== NF2 (FERM domain-containing protein), Gallus gallus [Q5ZJB0] ==

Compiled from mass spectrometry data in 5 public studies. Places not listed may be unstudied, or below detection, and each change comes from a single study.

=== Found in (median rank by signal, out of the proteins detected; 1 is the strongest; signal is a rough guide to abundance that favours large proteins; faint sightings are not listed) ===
* DT40 cells: no. 3400 of 6100 (1 study)
* brain: no. 3900 of 6300 (1 study)
* midbrain: no. 3700 of 5800 (1 study)
* chondrogenic micromass culture: no. 4100 of 5900 (1 study)

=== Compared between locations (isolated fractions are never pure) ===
* Gallus gallus embryo cells | migrasomes (collagen) vs cell body | 1.6× higher (n=3)